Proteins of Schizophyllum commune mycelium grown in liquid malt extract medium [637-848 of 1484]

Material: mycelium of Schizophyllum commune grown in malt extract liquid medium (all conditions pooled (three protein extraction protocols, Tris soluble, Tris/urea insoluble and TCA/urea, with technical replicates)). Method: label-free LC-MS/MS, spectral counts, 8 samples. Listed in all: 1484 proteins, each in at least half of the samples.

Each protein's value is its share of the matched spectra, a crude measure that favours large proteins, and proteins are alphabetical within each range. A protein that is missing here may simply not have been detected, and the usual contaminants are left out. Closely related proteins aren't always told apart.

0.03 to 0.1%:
• cytB, Delta-endotoxin CytB
• Q2HZZ3, Trehalose phosphorylase
• SCHCODRAFT_105279, Expressed protein
• SCHCODRAFT_106491, Flavin reductase like domain-containing protein
• SCHCODRAFT_107945, ribokinase
• SCHCODRAFT_108023, HIG1 domain-containing protein
• SCHCODRAFT_108645, Eukaryotic translation initiation factor 3 30 kDa subunit
• SCHCODRAFT_110136, BZIP domain-containing protein
• SCHCODRAFT_110618, Beta-galactosidase
• SCHCODRAFT_112825, BHLH domain-containing protein
• SCHCODRAFT_113976, NAD(P)-binding protein
• SCHCODRAFT_114563, ANK_REP_REGION domain-containing protein
• SCHCODRAFT_13242, 6-phosphogluconolactonase
• SCHCODRAFT_13378, Beta-trefoil DNA-binding domain-containing protein
• SCHCODRAFT_13837, Glycoside hydrolase family 43 and carbohydrate-binding module family 35 protein
• SCHCODRAFT_15001, Peptidase S28
• SCHCODRAFT_15209, 40S ribosomal protein S15
• SCHCODRAFT_15462, Beta-xylanase
• SCHCODRAFT_16493, S-methyl-5'-thioadenosine phosphorylase
• SCHCODRAFT_17553, RmlD-like substrate binding domain-containing protein
• SCHCODRAFT_17923, Ribosomal protein/NADH dehydrogenase domain-containing protein
• SCHCODRAFT_230978, FAD-binding PCMH-type domain-containing protein
• SCHCODRAFT_231913, Uncharacterized protein
• SCHCODRAFT_232893, L-dopachrome isomerase
• SCHCODRAFT_235872, Uncharacterized protein
• SCHCODRAFT_236929, SnoaL-like domain-containing protein
• SCHCODRAFT_237812, Oxidoreductase AflY
• SCHCODRAFT_238082, AAA+ ATPase domain-containing protein
• SCHCODRAFT_238402, Ribose-5-phosphate isomerase
• SCHCODRAFT_255314, Peptidase M1 leukotriene A4 hydrolase/aminopeptidase C-terminal domain-containing protein
• SCHCODRAFT_255663, Glycosyltransferase family 8 protein
• SCHCODRAFT_255743, CS domain-containing protein
• SCHCODRAFT_255865, Alcohol dehydrogenase iron-type/glycerol dehydrogenase GldA domain-containing protein
• SCHCODRAFT_255875, Aminotransferase class I/classII domain-containing protein
• SCHCODRAFT_256400, O-acetylhomoserine (Thiol)-lyase
• SCHCODRAFT_256499, Fucose-specific lectin
• SCHCODRAFT_258286, Calponin-homology (CH) domain-containing protein
• SCHCODRAFT_258604, SWIRM domain-containing protein
• SCHCODRAFT_258667, WD_REPEATS_REGION domain-containing protein
• SCHCODRAFT_258678, Alcohol oxidase-like protein
• SCHCODRAFT_258733, DUF2433 domain-containing protein
• SCHCODRAFT_31944, Ubiquitin-like domain-containing protein
• SCHCODRAFT_34268, PARP-type domain-containing protein
• SCHCODRAFT_36967, BTB domain-containing protein
• SCHCODRAFT_37272, SCP domain-containing protein
• SCHCODRAFT_38811, Cytochrome c oxidase subunit IV
• SCHCODRAFT_40228, Uncharacterized protein
• SCHCODRAFT_43498, purine-nucleoside phosphorylase
• SCHCODRAFT_46134, chitinase
• SCHCODRAFT_46246, 40S ribosomal protein S28
• SCHCODRAFT_46367, 4-nitrophenylphosphatase
• SCHCODRAFT_46842, Acid phosphatase
• SCHCODRAFT_46865, FAD/NAD(P)-binding domain-containing protein
• SCHCODRAFT_47189, KOW domain-containing protein
• SCHCODRAFT_47248, Eukaryotic translation initiation factor 4E
• SCHCODRAFT_47464, Glutathione S-transferase
• SCHCODRAFT_47627, ADP-ribosylation factor
• SCHCODRAFT_47747, Inositol-1-monophosphatase
• SCHCODRAFT_48837, Lysine-specific metallo-endopeptidase domain-containing protein
• SCHCODRAFT_48999, Asp/Glu/hydantoin racemase
• SCHCODRAFT_49606, Thioredoxin-like fold domain-containing protein
• SCHCODRAFT_50142, proton-translocating NAD(P)(+) transhydrogenase
• SCHCODRAFT_50615, Heat shock protein 9/12-domain-containing protein
• SCHCODRAFT_51555, UBC core domain-containing protein
• SCHCODRAFT_51654, NAD(P)-binding protein
• SCHCODRAFT_51868, CMP/dCMP-type deaminase domain-containing protein
• SCHCODRAFT_53080, Peptidyl-prolyl cis-trans isomerase
• SCHCODRAFT_54284, HpcH/HpaI aldolase/citrate lyase domain-containing protein
• SCHCODRAFT_55478, Glutathione peroxidase
• SCHCODRAFT_55834, Uncharacterized protein
• SCHCODRAFT_56132, Phospholipase
• SCHCODRAFT_56134, FAD dependent oxidoreductase domain-containing protein
• SCHCODRAFT_56371, CENP-V/GFA domain-containing protein
• SCHCODRAFT_56551, Glycosyltransferase family 20 protein
• SCHCODRAFT_57160, peptidylprolyl isomerase
• SCHCODRAFT_57517, Glycoside hydrolase family 31 protein
• SCHCODRAFT_58311, DUF1264-domain-containing protein
• SCHCODRAFT_58349, Organic hydroperoxide resistance protein
• SCHCODRAFT_58502, Delta-aminolevulinic acid dehydratase
• SCHCODRAFT_58510, Actin-related protein 2/3 complex subunit 4
• SCHCODRAFT_59549, Glycoside hydrolase family 5 protein
• SCHCODRAFT_62967, Expressed protein
• SCHCODRAFT_63001, AMP-binding domain-containing protein
• SCHCODRAFT_63008, Dolichyl-diphosphooligosaccharide--protein glycosyltransferase subunit 1
• SCHCODRAFT_63060, Eukaryotic peptide chain release factor GTP-binding subunit
• SCHCODRAFT_63148, TspO/MBR-related protein
• SCHCODRAFT_63355, Vacuolar protein sorting-associated protein 1
• SCHCODRAFT_63448, Chitin synthase
• SCHCODRAFT_63532, ATP-dependent RNA helicase FAL1
• SCHCODRAFT_63608, Proteasome subunit alpha type
• SCHCODRAFT_63868, Glucosidase 2 subunit beta
• SCHCODRAFT_63954, Peptidyl-prolyl cis-trans isomerase
• SCHCODRAFT_64086, Saccharopine dehydrogenase
• SCHCODRAFT_64852, Peptidase M14 carboxypeptidase A domain-containing protein
• SCHCODRAFT_64895, Cytoskeleton assembly control protein
• SCHCODRAFT_65145, ATP-dependent RNA helicase SUB2
• SCHCODRAFT_65412, GMC oxidoreductase
• SCHCODRAFT_65519, Glycylpeptide N-tetradecanoyltransferase
• SCHCODRAFT_65654, NAD(P)-binding protein
• SCHCODRAFT_65829, Importin N-terminal domain-containing protein
• SCHCODRAFT_65960, Citrate synthase
• SCHCODRAFT_66058, Ribonucloprotein
• SCHCODRAFT_66259, eRF1 domain-containing protein
• SCHCODRAFT_66672, 3-beta hydroxysteroid dehydrogenase/isomerase domain-containing protein
• SCHCODRAFT_66826, Prohibitin
• SCHCODRAFT_67270, AP-1 complex subunit gamma
• SCHCODRAFT_67327, Histone H4
• SCHCODRAFT_67336, Peptidase S53 domain-containing protein
• SCHCODRAFT_67374, Aquaporin
• SCHCODRAFT_67519, Dolichyl-phosphate-mannose--protein mannosyltransferase
• SCHCODRAFT_67540, ATP-dependent (S)-NAD(P)H-hydrate dehydratase
• SCHCODRAFT_68145, Uncharacterized protein
• SCHCODRAFT_68282, Glycoside hydrolase family 16 protein
• SCHCODRAFT_69065, NAD(P)-binding protein
• SCHCODRAFT_69199, Importin N-terminal domain-containing protein
• SCHCODRAFT_69280, Vacuolar membrane protease
• SCHCODRAFT_69870, Aldehyde dehydrogenase domain-containing protein
• SCHCODRAFT_69875, Serine/threonine-protein phosphatase
• SCHCODRAFT_70287, Glycoside hydrolase family 30 protein
• SCHCODRAFT_70392, protein-synthesizing GTPase
• SCHCODRAFT_70665, Het-C-domain-containing protein
• SCHCODRAFT_70708, HAD-like protein
• SCHCODRAFT_70999, Eukaryotic translation initiation factor 3 subunit L
• SCHCODRAFT_71151, Rab-type small GTP-binding protein
• SCHCODRAFT_71182, NADP-dependent oxidoreductase domain-containing protein
• SCHCODRAFT_71209, Cytosol aminopeptidase domain-containing protein
• SCHCODRAFT_71318, Glycoside hydrolase family 18 protein
• SCHCODRAFT_71701, hydroxyacid-oxoacid transhydrogenase
• SCHCODRAFT_71979, GS catalytic domain-containing protein
• SCHCODRAFT_72550, 40S ribosomal protein S25
• SCHCODRAFT_73684, Uncharacterized protein
• SCHCODRAFT_73900, Amidohydrolase-related domain-containing protein
• SCHCODRAFT_74045, WD_REPEATS_REGION domain-containing protein
• SCHCODRAFT_74235, glutamate synthase (NADH)
• SCHCODRAFT_74660, Immunoreactive mannoprotein MP88
• SCHCODRAFT_74705, GS catalytic domain-containing protein
• SCHCODRAFT_75425, GST C-terminal domain-containing protein
• SCHCODRAFT_76560, Pyruvate decarboxylase
• SCHCODRAFT_76587, Actin-related protein 3
• SCHCODRAFT_76806, GMP synthase [glutamine-hydrolyzing]
• SCHCODRAFT_76913, WD_REPEATS_REGION domain-containing protein
• SCHCODRAFT_77434, Peptidase A1 domain-containing protein
• SCHCODRAFT_77935, phosphoribosylformylglycinamidine synthase
• SCHCODRAFT_78215, Trehalose-6-phosphate synthase
• SCHCODRAFT_78223, 40S ribosomal protein S23
• SCHCODRAFT_78390, WD_REPEATS_REGION domain-containing protein
• SCHCODRAFT_78429, SH3 domain-containing protein
• SCHCODRAFT_78680, O-methyltransferase domain-containing protein
• SCHCODRAFT_79731, Dihydroorotate oxidase
• SCHCODRAFT_79819, Cytochrome c oxidase subunit 6, mitochondrial
• SCHCODRAFT_79846, histidine--tRNA ligase
• SCHCODRAFT_80110, ABC transporter domain-containing protein
• SCHCODRAFT_80207, HATPase_c domain-containing protein
• SCHCODRAFT_80348, Nucleoporin NSP1-like C-terminal domain-containing protein
• SCHCODRAFT_80907, Uncharacterized protein
• SCHCODRAFT_80931, NAD(P)-binding protein
• SCHCODRAFT_81171, Alkaline phosphatase
• SCHCODRAFT_81393, Serine/threonine-protein phosphatase 2A 56 kDa regulatory subunit
• SCHCODRAFT_81943, Glycoside hydrolase family 105 protein
• SCHCODRAFT_82058, Expressed protein
• SCHCODRAFT_82396, Prefoldin, alpha subunit
• SCHCODRAFT_82792, inositol-3-phosphate synthase
• SCHCODRAFT_83252, leucine--tRNA ligase
• SCHCODRAFT_83545, Pentafunctional AROM polypeptide
• SCHCODRAFT_83691, Galactose oxidase-like Early set domain-containing protein
• SCHCODRAFT_84194, Small GTPase rac1p
• SCHCODRAFT_84668, Ubiquitin-like domain-containing protein
• SCHCODRAFT_84679, Uncharacterized protein
• SCHCODRAFT_84866, HAD-like protein
• SCHCODRAFT_84994, Pesticidal crystal protein cry6Aa
• SCHCODRAFT_85014, chitin deacetylase
• SCHCODRAFT_85095, Agmatinase
• SCHCODRAFT_85175, AB hydrolase-1 domain-containing protein
• SCHCODRAFT_85268, Survival factor 1
• SCHCODRAFT_85315, Glycosyltransferase family 69 protein
• SCHCODRAFT_85496, Methyltransferase domain-containing protein
• SCHCODRAFT_85583, 60S ribosomal protein L33-A
• SCHCODRAFT_85630, Expressed protein
• SCHCODRAFT_85686, NAD(P)-bd_dom domain-containing protein
• SCHCODRAFT_86016, AMP-dependent synthetase/ligase domain-containing protein
• SCHCODRAFT_86294, 60S ribosomal protein L23
• TIF32, Eukaryotic translation initiation factor 3 subunit A

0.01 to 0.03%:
• D8PT09, Putative kinesin-1
• SCHCODRAFT_10951, alanine--glyoxylate transaminase
• SCHCODRAFT_13366, Succinate--CoA ligase
• SCHCODRAFT_17534, Carbohydrate esterase family 16 protein
• SCHCODRAFT_234329, Glycoside hydrolase family 18 protein
• SCHCODRAFT_235199, Mid2 domain-containing protein
• SCHCODRAFT_235367, Major royal jelly protein
• SCHCODRAFT_255109, HAD-like protein
• SCHCODRAFT_255601, Histone H2B
• SCHCODRAFT_257268, Uncharacterized protein
• SCHCODRAFT_257459, Phosphatidate phosphatase APP1 catalytic domain-containing protein
• SCHCODRAFT_258480, RRM domain-containing protein
• SCHCODRAFT_54944, glutamate-5-semialdehyde dehydrogenase
• SCHCODRAFT_55917, TOG domain-containing protein
• SCHCODRAFT_56595, Tyrosine--tRNA ligase
• SCHCODRAFT_57390, Mitochondrial carrier
• SCHCODRAFT_64782, Ubiquitin carboxyl-terminal hydrolase
• SCHCODRAFT_66267, V-type proton ATPase subunit a
• SCHCODRAFT_68736, 60S ribosomal protein L31
• SCHCODRAFT_70714, Glycosyltransferase family 20 protein
• SCHCODRAFT_71850, Casein kinase II subunit beta
• SCHCODRAFT_72889, Protein kinase domain-containing protein
• SCHCODRAFT_76272, CAP-Gly domain-containing protein
• SCHCODRAFT_82461, Piwi domain-containing protein
• SCHCODRAFT_82890, Glucanase
• SCHCODRAFT_83016, Expressed protein
• SCHCODRAFT_84488, Cytochrome b-c1 complex subunit 7
• SCHCODRAFT_84705, HIT domain-containing protein
• SCHCODRAFT_86311, Uncharacterized protein
• TIF6, Eukaryotic translation initiation factor 6